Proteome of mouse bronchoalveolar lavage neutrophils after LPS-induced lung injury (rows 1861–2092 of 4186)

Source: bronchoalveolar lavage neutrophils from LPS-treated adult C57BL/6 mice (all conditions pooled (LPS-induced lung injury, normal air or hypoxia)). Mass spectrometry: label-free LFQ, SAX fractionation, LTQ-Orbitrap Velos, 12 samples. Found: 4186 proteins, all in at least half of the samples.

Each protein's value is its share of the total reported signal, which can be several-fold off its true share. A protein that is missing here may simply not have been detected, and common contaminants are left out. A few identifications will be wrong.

rank,gene name,name,amount (ppm),found in
1861,Fbl,rRNA 2'-O-methyltransferase fibrillarin,26,12/12
1862,Csde1,Cold shock domain-containing protein E1,26,12/12
1863,Phpt1,14 kDa phosphohistidine phosphatase,26,12/12
1864,Myo1d,Unconventional myosin-Id,26,12/12
1865,Ehbp1l1,EH domain-binding protein 1-like protein 1,26,12/12
1866,Usp19,Ubiquitin carboxyl-terminal hydrolase 19,26,12/12
1867,Plekhf2,Pleckstrin homology domain-containing family F member 2,26,12/12
1868,Ddi2,Protein DDI1 homolog 2,26,12/12
1869,Exoc6,Exocyst complex component 6,26,12/12
1870,Pafah1b2,Platelet-activating factor acetylhydrolase IB subunit alpha2,26,12/12
1871,Fhod1,FH1/FH2 domain-containing protein 1,26,12/12
1872,Adap1,ArfGAP with dual PH domains 1,26,12/12
1873,Irgm1,Immunity-related GTPase family M protein 1,26,12/12
1874,Inpp5b,"Type II inositol 1,4,5-trisphosphate 5-phosphatase",26,12/12
1875,Sbf1,Myotubularin-related protein 5,26,12/12
1876,Wnk1,Serine/threonine-protein kinase WNK1,26,12/12
1877,Dlat,"Dihydrolipoyllysine-residue acetyltransferase component of pyruvate dehydrogenase complex, mitochondrial",26,12/12
1878,Ipo9,Importin-9,26,12/12
1879,Nisch,Nischarin,26,12/12
1880,Rnf20,E3 ubiquitin-protein ligase BRE1A,26,12/12
1881,Trim25,E3 ubiquitin/ISG15 ligase TRIM25,26,12/12
1882,Nxf1,Nuclear RNA export factor 1,26,12/12
1883,Gsk3a,Glycogen synthase kinase-3 alpha,26,12/12
1884,Rps24,Small ribosomal subunit protein eS24,26,12/12
1885,Exoc8,Exocyst complex component 8,26,12/12
1886,Adrm1,Proteasomal ubiquitin receptor ADRM1,26,12/12
1887,Cgas,Cyclic GMP-AMP synthase,26,12/12
1888,Tubg1/Tubg2,Tubulin gamma-1 chain,25,12/12
1889,Top2a,DNA topoisomerase 2-alpha,25,12/12
1890,Brcc3,Lys-63-specific deubiquitinase BRCC36,25,12/12
1891,Rufy1,RUN and FYVE domain-containing protein 1,25,12/12
1892,Mybbp1a,Myb-binding protein 1A,25,12/12
1893,Tkfc,Triokinase/FMN cyclase,25,12/12
1894,Acadsb,"Short/branched chain specific acyl-CoA dehydrogenase, mitochondrial",25,12/12
1895,Calu,Calumenin,25,12/12
1896,Hsdl1,Inactive hydroxysteroid dehydrogenase-like protein 1,25,12/12
1897,Ndc1,Nucleoporin NDC1,25,12/12
1898,Tomm70,Mitochondrial import receptor subunit TOM70,25,12/12
1899,Lap3,Cytosol aminopeptidase,25,12/12
1900,Acyp1,Acylphosphatase-1,25,12/12
1901,Bak1,Bcl-2 homologous antagonist/killer,25,12/12
1902,Sec14l3,SEC14-like 3 (S. cerevisiae),25,12/12
1903,Prrc1,Protein PRRC1,25,12/12
1904,Pdxk,Pyridoxal kinase,25,12/12
1905,Vipas39,Spermatogenesis-defective protein 39 homolog,25,12/12
1906,Kbtbd7,Kelch repeat and BTB (POZ) domain containing 7,25,12/12
1907,Necap2,Adaptin ear-binding coat-associated protein 2,25,12/12
1908,Tbcd,Tubulin-specific chaperone D,25,12/12
1909,Scamp3,Secretory carrier-associated membrane protein 3,25,12/12
1910,Opa1,"Dynamin-like GTPase OPA1, mitochondrial",25,12/12
1911,Trem6l,CRKD-binding protein,25,12/12
1912,Nasp,Nuclear autoantigenic sperm protein,25,12/12
1913,Ube2i,SUMO-conjugating enzyme UBC9,25,12/12
1914,Vti1b,Vesicle transport through interaction with t-SNAREs homolog 1B,24,12/12
1915,Mtch2,Mitochondrial carrier homolog 2,24,12/12
1916,Clec12a,C-type lectin domain family 12 member A,24,12/12
1917,Gas7,Growth arrest-specific protein 7,24,12/12
1918,Mtpn,Myotrophin,24,12/12
1919,Snrpb2,U2 small nuclear ribonucleoprotein B'',24,12/12
1920,Sorl1,Sortilin-related receptor,24,12/12
1921,Vrk3,Serine/threonine-protein kinase VRK3,24,12/12
1922,Gabpa,GA-binding protein alpha chain,24,12/12
1923,Cdk9,Cyclin-dependent kinase 9,24,12/12
1924,Armt1,Damage-control phosphatase ARMT1,24,12/12
1925,Babam1,BRISC and BRCA1-A complex member 1,24,12/12
1926,Nif3l1,NIF3-like protein 1,24,12/12
1927,Sord,Sorbitol dehydrogenase,24,12/12
1928,Ap2s1,AP-2 complex subunit sigma,24,12/12
1929,Oxct1,"Succinyl-CoA:3-ketoacid coenzyme A transferase 1, mitochondrial",24,12/12
1930,Nat2,Arylamine N-acetyltransferase 2,24,12/12
1931,Psmd9,26S proteasome non-ATPase regulatory subunit 9,24,12/12
1932,Tbc1d2,TBC1 domain family member 2A,24,12/12
1933,Ptpn2,Tyrosine-protein phosphatase non-receptor type 2,24,12/12
1934,Ighg2b,Immunoglobulin heavy constant gamma 2B,24,12/12
1935,Nup37,Nucleoporin Nup37,24,12/12
1936,Sart1,U4/U6.U5 tri-snRNP-associated protein 1,24,12/12
1937,Rbx1,E3 ubiquitin-protein ligase RBX1,24,12/12
1938,Pym1,Partner of Y14 and mago,24,12/12
1939,Gstt2,Glutathione S-transferase theta-2,24,12/12
1940,Tubb2a,Tubulin beta-2A chain,24,12/12
1941,Phkb,Phosphorylase b kinase regulatory subunit beta,24,12/12
1942,Tbc1d9b,TBC1 domain family member 9B,24,12/12
1943,Babam2,BRISC and BRCA1-A complex member 2,24,12/12
1944,Psmd8,26S proteasome non-ATPase regulatory subunit 8,24,12/12
1945,Tmem165,Putative divalent cation/proton antiporter TMEM165,24,12/12
1946,Tcof1,Treacle protein,24,12/12
1947,Acot1,Acyl-coenzyme A thioesterase 1,24,12/12
1948,Eif2s3y,"Eukaryotic translation initiation factor 2 subunit 3, Y-linked",24,12/12
1949,Pten,"Phosphatidylinositol 3,4,5-trisphosphate 3-phosphatase and dual-specificity protein phosphatase PTEN",23,12/12
1950,Eif4g3,Eukaryotic translation initiation factor 4 gamma 3,23,12/12
1951,Wdfy1,WD repeat and FYVE domain-containing protein 1,23,12/12
1952,Slc2a6,"Solute carrier family 2, facilitated glucose transporter member 6",23,12/12
1953,Fam76b,Protein FAM76B,23,12/12
1954,Glb1,Beta-galactosidase,23,12/12
1955,Dtymk,Thymidylate kinase,23,12/12
1956,Acsl4,Long-chain-fatty-acid--CoA ligase 4,23,12/12
1957,Cops7b,COP9 signalosome complex subunit 7b,23,12/12
1958,Phkg2,"Phosphorylase b kinase gamma catalytic chain, liver/testis isoform",23,12/12
1959,Itgav,Integrin alpha-V,23,12/12
1960,Trip11,Thyroid hormone receptor interactor 11,23,12/12
1961,Hdgfl2,Hepatoma-derived growth factor-related protein 2,23,11/12
1962,Ppm1g,Protein phosphatase 1G,23,12/12
1963,Drg1,Developmentally-regulated GTP-binding protein 1,23,12/12
1964,Dpf2,Zinc finger protein ubi-d4,23,12/12
1965,Nipsnap2,Protein NipSnap homolog 2,23,12/12
1966,Ate1,Arginyl-tRNA--protein transferase 1,23,12/12
1967,Tmem256,Transmembrane protein 256,23,12/12
1968,Clptm1,Putative lipid scramblase CLPTM1,23,12/12
1969,Ctage5,cTAGE family member 5,23,12/12
1970,Rpl24,Large ribosomal subunit protein eL24,23,12/12
1971,Gatd3,"Glutamine amidotransferase-like class 1 domain-containing protein 3, mitochondrial",23,12/12
1972,Sltm,SAFB-like transcription modulator,23,12/12
1973,Map2k3,Dual specificity mitogen-activated protein kinase kinase 3,23,12/12
1974,Ube2h,Ubiquitin-conjugating enzyme E2 H,23,12/12
1975,Scarb2,Lysosome membrane protein 2,23,12/12
1976,Prorsd1,Prolyl-tRNA synthetase associated domain-containing protein 1,23,12/12
1977,Vps35l,VPS35 endosomal protein-sorting factor-like,23,12/12
1978,Bag6,Large proline-rich protein BAG6,23,12/12
1979,Map3k5,Mitogen-activated protein kinase kinase kinase 5,23,12/12
1980,Wapl,Wings apart-like protein homolog,23,12/12
1981,Stam2,Signal transducing adapter molecule 2,23,12/12
1982,Coasy,Bifunctional coenzyme A synthase,23,12/12
1983,Vta1,Vacuolar protein sorting-associated protein VTA1 homolog,23,12/12
1984,Prmt5,Protein arginine N-methyltransferase 5,23,12/12
1985,Pla2g4a,Cytosolic phospholipase A2,22,12/12
1986,Tra2a,Transformer-2 protein homolog alpha,22,11/12
1987,Swap70,Switch-associated protein 70,22,12/12
1988,Cd84,SLAM family member 5,22,12/12
1989,Stx12,Syntaxin-12,22,12/12
1990,Decr1,"2,4-dienoyl-CoA reductase [(3E)-enoyl-CoA-producing], mitochondrial",22,12/12
1991,Tcn2,Transcobalamin-2,22,12/12
1992,Htt,Huntingtin,22,12/12
1993,Ndufs1,"NADH-ubiquinone oxidoreductase 75 kDa subunit, mitochondrial",22,12/12
1994,Shmt2,"Serine hydroxymethyltransferase, mitochondrial",22,12/12
1995,Ccnk,Cyclin-K,22,12/12
1996,Golph3,Golgi phosphoprotein 3,22,12/12
1997,Cntrl,Centriolin,22,12/12
1998,Tbk1,Serine/threonine-protein kinase TBK1,22,12/12
1999,Atp2c1,Calcium-transporting ATPase type 2C member 1,22,12/12
2000,Sh3glb1,Endophilin-B1,22,12/12
2001,Ahcyl1,S-adenosylhomocysteine hydrolase-like protein 1,22,12/12
2002,Mecp2,Methyl-CpG-binding protein 2,22,12/12
2003,Rpa1,Replication protein A 70 kDa DNA-binding subunit,22,12/12
2004,Metap1,Methionine aminopeptidase 1,22,12/12
2005,Hsph1,Heat shock protein 105 kDa,22,12/12
2006,Mtmr3,"Phosphatidylinositol-3,5-bisphosphate 3-phosphatase MTMR3",22,12/12
2007,G3bp1,Ras GTPase-activating protein-binding protein 1,22,12/12
2008,Fmr1,Fragile X messenger ribonucleoprotein 1,22,12/12
2009,Slfn5,Schlafen family member 5,22,12/12
2010,Gvin1,Interferon-induced very large GTPase 1,22,12/12
2011,Pbrm1,Protein polybromo-1,22,12/12
2012,Mvd,Diphosphomevalonate decarboxylase,22,10/12
2013,Pip4k2a,Phosphatidylinositol 5-phosphate 4-kinase type-2 alpha,22,12/12
2014,Myl12a,"Myosin, light chain 12A, regulatory, non-sarcomeric",22,12/12
2015,Optn,Optineurin,22,12/12
2016,Dpysl2,Dihydropyrimidinase-related protein 2,22,12/12
2017,Zc3h18,Zinc finger CCCH domain-containing protein 18,22,12/12
2018,Chd2,Chromodomain-helicase-DNA-binding protein 2,22,11/12
2019,Map2k2,Dual specificity mitogen-activated protein kinase kinase 2,22,12/12
2020,Gzma,Granzyme A,22,12/12
2021,Letm1,Mitochondrial proton/calcium exchanger protein,22,12/12
2022,Ccdc22,Coiled-coil domain-containing protein 22,22,12/12
2023,Hpf1,Histone PARylation factor 1,22,12/12
2024,Cstf1,Cleavage stimulation factor subunit 1,22,12/12
2025,Timm44,Mitochondrial import inner membrane translocase subunit TIM44,21,12/12
2026,Mtm1,Myotubularin,21,12/12
2027,Sp140,Sp140 nuclear body protein,21,12/12
2028,Mad2l1,Mitotic spindle assembly checkpoint protein MAD2A,21,12/12
2029,Bltp3b,Bridge-like lipid transfer protein family member 3B,21,12/12
2030,Pura,Transcriptional activator protein Pur-alpha,21,12/12
2031,Ptpn23,Tyrosine-protein phosphatase non-receptor type 23,21,12/12
2032,Tmed7,Transmembrane emp24 domain-containing protein 7,21,12/12
2033,Nup188,Nucleoporin NUP188,21,12/12
2034,Sf3b4,Splicing factor 3B subunit 4,21,12/12
2035,Cc2d1b,Coiled-coil and C2 domain-containing protein 1B,21,12/12
2036,Ap3s1,AP-3 complex subunit sigma-1,21,12/12
2037,Pde6d,"Retinal rod rhodopsin-sensitive cGMP 3',5'-cyclic phosphodiesterase subunit delta",21,12/12
2038,H1-0,Histone H1.0,21,12/12
2039,Nln,"Neurolysin, mitochondrial",21,12/12
2040,Ubxn1,UBX domain-containing protein 1,21,12/12
2041,Igsf6,Immunoglobulin superfamily member 6,21,12/12
2042,Eefsec,Selenocysteine-specific elongation factor,21,12/12
2043,U2af1,Splicing factor U2AF 35 kDa subunit,21,12/12
2044,Hmbs,Porphobilinogen deaminase,21,12/12
2045,Cnot9,CCR4-NOT transcription complex subunit 9,21,12/12
2046,Eed,Polycomb protein EED,21,12/12
2047,Irgm2,Immunity-related GTPase family M protein 2,21,12/12
2048,Atp1b1,Sodium/potassium-transporting ATPase subunit beta-1,21,12/12
2049,Uba5,Ubiquitin-like modifier-activating enzyme 5,21,12/12
2050,Npepl1,Probable aminopeptidase NPEPL1,21,12/12
2051,Lactb,"Serine beta-lactamase-like protein LACTB, mitochondrial",21,12/12
2052,Uqcrfs1,"Cytochrome b-c1 complex subunit Rieske, mitochondrial",21,12/12
2053,Tmem38b,Trimeric intracellular cation channel type B,21,12/12
2054,Cdk11b,Cyclin-dependent kinase 11B,21,12/12
2055,Gatm,"Glycine amidinotransferase, mitochondrial",21,12/12
2056,Ralgapa1,Ral GTPase-activating protein subunit alpha-1,21,12/12
2057,Cemip2,Cell surface hyaluronidase,21,12/12
2058,Glul,Glutamine synthetase,21,12/12
2059,Sec24b,"SEC24 homolog B, COPII coat complex component",21,12/12
2060,Srp19,Signal recognition particle 19 kDa protein,21,12/12
2061,Ndufa10,"NADH dehydrogenase [ubiquinone] 1 alpha subcomplex subunit 10, mitochondrial",21,12/12
2062,Pde12,"2',5'-phosphodiesterase 12",21,12/12
2063,Armc8,Armadillo repeat-containing protein 8,20,12/12
2064,Gmfb,Glia maturation factor beta,20,12/12
2065,Lrg1,Leucine-rich HEV glycoprotein,20,12/12
2066,Magt1,Dolichyl-diphosphooligosaccharide--protein glycosyltransferase subunit MAGT1,20,11/12
2067,Ppp4r1,Serine/threonine-protein phosphatase 4 regulatory subunit 1,20,12/12
2068,Lnpk,Endoplasmic reticulum junction formation protein lunapark,20,12/12
2069,Idh3b,Isocitrate dehydrogenase,20,12/12
2070,Cp,Ceruloplasmin,20,12/12
2071,Ube4a,Ubiquitin conjugation factor E4 A,20,12/12
2072,Trappc9,Trafficking protein particle complex subunit 9,20,12/12
2073,Ca2,Carbonic anhydrase 2,20,12/12
2074,Comt,Catechol O-methyltransferase,20,12/12
2075,Golga7,Golgin subfamily A member 7,20,12/12
2076,Spr,Sepiapterin reductase,20,12/12
2077,Gbp5,Guanylate-binding protein 5,20,12/12
2078,Prkar2b,cAMP-dependent protein kinase type II-beta regulatory subunit,20,12/12
2079,Mycbp2,E3 ubiquitin-protein ligase MYCBP2,20,12/12
2080,Arid1a,AT-rich interactive domain-containing protein 1A,20,12/12
2081,Gns,N-acetylglucosamine-6-sulfatase,20,12/12
2082,Hgs,Hepatocyte growth factor-regulated tyrosine kinase substrate,20,12/12
2083,Pdpk1,3-phosphoinositide-dependent protein kinase 1,20,12/12
2084,Asrgl1,Isoaspartyl peptidase/L-asparaginase,20,12/12
2085,Trnt1,"CCA tRNA nucleotidyltransferase 1, mitochondrial",20,12/12
2086,Bod1l,Biorientation of chromosomes in cell division protein 1-like 1,20,11/12
2087,Nup62,Nuclear pore glycoprotein p62,20,12/12
2088,Heatr5b,HEAT repeat-containing protein 5B,20,12/12
2089,Nipbl,Nipped-B-like protein,20,12/12
2090,Kpna6,Importin subunit alpha-7,20,12/12
2091,Fyb1,FYN-binding protein 1,20,12/12
2092,Nup85,Nuclear pore complex protein Nup85,20,12/12